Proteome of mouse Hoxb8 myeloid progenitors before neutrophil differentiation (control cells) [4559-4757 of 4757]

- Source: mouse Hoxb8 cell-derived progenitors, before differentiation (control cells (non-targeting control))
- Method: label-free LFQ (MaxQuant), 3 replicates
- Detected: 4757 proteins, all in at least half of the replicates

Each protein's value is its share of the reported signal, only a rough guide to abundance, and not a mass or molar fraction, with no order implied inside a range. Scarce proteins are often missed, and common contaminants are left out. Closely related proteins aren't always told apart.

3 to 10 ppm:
- Abcd2, ATP-binding cassette sub-family D member 2
- Acbd5, Acyl-CoA-binding domain-containing protein 5
- Acot11, Acyl-coenzyme A thioesterase 11
- Adat1, tRNA-specific adenosine deaminase 1
- Adgre5, Adhesion G protein-coupled receptor E5
- Agpat5, 1-acyl-sn-glycerol-3-phosphate acyltransferase epsilon
- Aifm2, Ferroptosis suppressor protein 1
- Akirin2, Akirin-2
- Aldh6a1, Methylmalonate-semialdehyde/malonate-semialdehyde dehydrogenase [acylating], mitochondrial
- Ankzf1, tRNA endonuclease ANKZF1
- Anpep, Aminopeptidase N
- Arap3, Arf-GAP with Rho-GAP domain, ANK repeat and PH domain-containing protein 3
- Arhgap19, Rho GTPase-activating protein 19
- B4galt1, Beta-1,4-galactosyltransferase 1
- Baz2b, Bromodomain adjacent to zinc finger domain protein 2B
- Bclaf3, BCLAF1 and THRAP3 family member 3
- Bcor, BCL-6 corepressor
- Bloc1s5, Biogenesis of lysosome-related organelles complex 1 subunit 5
- Braf, Serine/threonine-protein kinase B-raf
- C2cd5, C2 domain-containing protein 5
- Capn7, Calpain-7
- Cars2, Probable cysteine--tRNA ligase, mitochondrial
- Ccdc134, Coiled-coil domain-containing protein 134
- Ccdc69, Coiled-coil domain-containing protein 69
- Ccnb2, G2/mitotic-specific cyclin-B2
- Cd180, CD180 antigen
- Cd93, Complement component C1q receptor
- Cdk19/Cdk8, Cyclin-dependent kinase 19
- Cdkn1b, Cyclin-dependent kinase inhibitor 1B
- Cdkn2d, Cyclin-dependent kinase 4 inhibitor D
- Cemip2, Cell surface hyaluronidase
- Cep250, Centrosome-associated protein CEP250
- Chst12, Carbohydrate sulfotransferase 12
- Cic, Protein capicua homolog
- Clk2, Dual specificity protein kinase CLK2
- Cnnm3, Metal transporter CNNM3
- Crot, Peroxisomal carnitine O-octanoyltransferase
- Csnk1g1, Casein kinase I isoform gamma-1
- Ctbs, Di-N-acetylchitobiase
- Daglb, Diacylglycerol lipase-beta
- Dcxr, L-xylulose reductase
- Ddx28, Probable ATP-dependent RNA helicase DDX28
- Dennd4a, DENN domain containing 4A
- Dgat1, Diacylglycerol O-acyltransferase 1
- Dgkg, Diacylglycerol kinase gamma
- Dock5, Dedicator of cytokinesis protein 5
- Dusp3, Dual specificity protein phosphatase 3
- Elmo2, Engulfment and cell motility protein 2
- Entpd5, Ectonucleoside triphosphate diphosphohydrolase 5
- Epc2, Enhancer of polycomb homolog 2
- Epn1, Epsin-1
- Fam91a1, Protein FAM91A1
- Fars2, Phenylalanine--tRNA ligase, mitochondrial
- Fbxl6, F-box/LRR-repeat protein 6
- Fhip1b, FHF complex subunit HOOK-interacting protein 1B
- Fiz1, Flt3-interacting zinc finger protein 1
- Fuca1, Tissue alpha-L-fucosidase
- Galt, Galactose-1-phosphate uridylyltransferase
- Gas7, Growth arrest-specific protein 7
- Gbp7, Guanylate-binding protein 7
- Gdap2, Ganglioside-induced differentiation-associated protein 2
- Gemin2, Gem-associated protein 2
- Glipr2, Golgi-associated plant pathogenesis-related protein 1
- Gmpr, GMP reductase 1
- Gnpat, Dihydroxyacetone phosphate acyltransferase
- Gpatch11, G patch domain-containing protein 11
- Gpr108, Protein GPR108
- Gsdme, Gasdermin-E
- Gtf2h1, General transcription factor IIH subunit 1
- H1f10, H1 histone family, member X
- Haus6, HAUS augmin-like complex, subunit 6
- Hdac6, Protein deacetylase HDAC6
- Herc2, E3 ubiquitin-protein ligase HERC2
- Hgsnat, Heparan-alpha-glucosaminide N-acetyltransferase
- Hint3, Adenosine 5'-monophosphoramidase HINT3
- Hip1r, Huntingtin-interacting protein 1-related protein
- Ikbke, Inhibitor of nuclear factor kappa-B kinase subunit epsilon
- Il2rg, Cytokine receptor common subunit gamma
- Ing4, Inhibitor of growth protein 4
- Kdm4a, Lysine-specific demethylase 4A
- Kdm6a, Lysine-specific demethylase 6A
- Kiaa0513, Uncharacterized protein KIAA0513
- Kif21b, Kinesin-like protein KIF21B
- Klhl9/Klhl13, Kelch-like protein 9
- Knl1, Outer kinetochore KNL1 complex subunit KNL1
- Laptm5, Lysosomal-associated transmembrane protein 5
- Lcp2, Lymphocyte cytosolic protein 2
- Ldhb, L-lactate dehydrogenase B chain
- Lipe, Hormone-sensitive lipase
- Lrrc8d, Volume-regulated anion channel subunit LRRC8D
- Lrrk2, Leucine-rich repeat serine/threonine-protein kinase 2
- Madd, MAP kinase-activating death domain protein
- Map3k7, Mitogen-activated protein kinase kinase kinase 7
- Mcemp1, Mast cell-expressed membrane protein 1
- Mcm10, Protein MCM10 homolog
- Mcrs1, Microspherule protein 1
- Med31, Mediator of RNA polymerase II transcription subunit 31
- Melk, Maternal embryonic leucine zipper kinase
- Mgme1, Mitochondrial genome maintenance exonuclease 1
- Mlf2, Myeloid leukemia factor 2
- Mmtag2, Multiple myeloma tumor-associated protein 2 homolog
- Mphosph8, M-phase phosphoprotein 8
- Mroh1, Maestro heat-like repeat-containing protein family member 1
- Mtif2, Translation initiation factor IF-2, mitochondrial
- Mtnd1, NADH-ubiquinone oxidoreductase chain 1
- Mtnd5, NADH-ubiquinone oxidoreductase chain 5
- Mycbp2, E3 ubiquitin-protein ligase MYCBP2
- Myo7a, Unconventional myosin-VIIa
- N4bp2, NEDD4-binding protein 2-like 2
- Nde1, Nuclear distribution protein nudE homolog 1
- Ndst1, Bifunctional heparan sulfate N-deacetylase/N-sulfotransferase 1
- Nfrkb, Nuclear factor related to kappa-B-binding protein
- Nfxl1, Nuclear transcription factor, X-box binding-like 1
- Nudt7, Peroxisomal coenzyme A diphosphatase NUDT7
- Osbpl7, Oxysterol-binding protein
- Otud5, OTU domain-containing protein 5
- Pbxip1, Pre-B-cell leukemia transcription factor-interacting protein 1
- Pgm2l1, Glucose 1,6-bisphosphate synthase
- Piezo1, Piezo-type mechanosensitive ion channel component 1
- Pik3ca, Phosphatidylinositol 4,5-bisphosphate 3-kinase catalytic subunit alpha isoform
- Pik3cb, Phosphatidylinositol 4,5-bisphosphate 3-kinase catalytic subunit beta isoform
- Pik3r6, Phosphoinositide 3-kinase regulatory subunit 6
- Pnpla7, Patatin-like phospholipase domain-containing protein 7
- Pole2, DNA polymerase epsilon subunit 2
- Polr3e, DNA-directed RNA polymerase III subunit RPC5
- Pop7, Ribonuclease P protein subunit p20
- Ppp1r12c, Protein phosphatase 1 regulatory subunit 12C
- Pwwp3a, PWWP domain-containing DNA repair factor 3A
- Rab22a, Ras-related protein Rab-22A
- Rab3d, Ras-related protein Rab-3D
- Rabep1, Rab GTPase-binding effector protein 1
- Rbm43, RNA-binding protein 43
- Rbpms2, RNA-binding protein with multiple splicing 2
- Rel, Proto-oncogene c-Rel
- Rictor, Rapamycin-insensitive companion of mTOR
- Rida, 2-iminobutanoate/2-iminopropanoate deaminase
- Rigi, Antiviral innate immune response receptor RIG-I
- Ripor2, Rho family-interacting cell polarization regulator 2
- rp9, Retinitis pigmentosa 9 protein homolog
- Rpap2, Putative RNA polymerase II subunit B1 CTD phosphatase Rpap2
- Rsbn1, Lysine-specific demethylase 9
- Samd1, Sterile alpha motif domain-containing protein 1
- Sass6, Spindle assembly abnormal protein 6 homolog
- Sike1, Suppressor of IKBKE 1
- Sinhcaf, SIN3-HDAC complex-associated factor
- Siva1, Apoptosis regulatory protein Siva
- Slc12a9, Solute carrier family 12 member 9
- Slc22a4, Solute carrier family 22 member 4
- Slc27a4, Long-chain fatty acid transport protein 4
- Slc2a6, Solute carrier family 2, facilitated glucose transporter member 6
- Slc30a9, Proton-coupled zinc antiporter SLC30A9, mitochondrial
- Snx20, Sorting nexin-20
- Sos1, Son of sevenless homolog 1
- Sphk2, Sphingosine kinase 2
- Srfbp1, Serum response factor-binding protein 1
- Stat4, Signal transducer and activator of transcription 4
- Stk17b, Serine/threonine-protein kinase 17B
- Strada, STE20-related kinase adapter protein alpha
- Supt7l, STAGA complex 65 subunit gamma
- Tada3, Transcriptional adapter 3
- Taf1, Transcription initiation factor TFIID subunit 1
- Taok1, Serine/threonine-protein kinase TAO1
- Tbxas1, Thromboxane-A synthase
- Tcn2, Transcobalamin-2
- Tefm, Transcription elongation factor, mitochondrial
- Tent4b, Terminal nucleotidyltransferase 4B
- Tex2, Testis-expressed protein 2
- Tgs1, Trimethylguanosine synthase
- Themis2, Protein THEMIS2
- Tipin, TIMELESS-interacting protein
- Tjp2, Tight junction protein 2
- Tm9sf1, Transmembrane 9 superfamily member 1
- Tmem40, Transmembrane protein 40
- Tmtc3, Protein O-mannosyl-transferase TMTC3
- Trim14, Tripartite motif-containing protein 14
- Triobp, TRIO and F-actin-binding protein
- Trmt44, Probable tRNA (uracil-O(2)-)-methyltransferase
- Trpv2, Transient receptor potential cation channel subfamily V member 2
- Trub1, Pseudouridylate synthase TRUB1
- Tsc1, Hamartin
- Ttf1, Transcription termination factor 1
- Tut4, Terminal uridylyltransferase 4
- Txlng, Gamma-taxilin
- Txnip, Thioredoxin-interacting protein
- Uprt, Uracil phosphoribosyltransferase homolog
- Usp36, Ubiquitin carboxyl-terminal hydrolase 36
- Vti1a, Vesicle transport through interaction with t-SNAREs homolog 1A
- Wdr90, WD repeat-containing protein 90
- Wwp2, NEDD4-like E3 ubiquitin-protein ligase WWP2
- Xdh, Xanthine dehydrogenase/oxidase
- Ythdc2, 3'-5' RNA helicase YTHDC2
- Zfyve1, Zinc finger FYVE domain-containing protein 1
- Znf281, Zinc finger protein 281
- Znf654, Zinc finger protein 654
- Znf687, Zinc finger protein 687
- Znfx1, NFX1-type zinc finger-containing protein 1

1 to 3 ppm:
- Atp8a1, Phospholipid-transporting ATPase IA
- S100a4, Protein S100-A4
- Sorl1, Sortilin-related receptor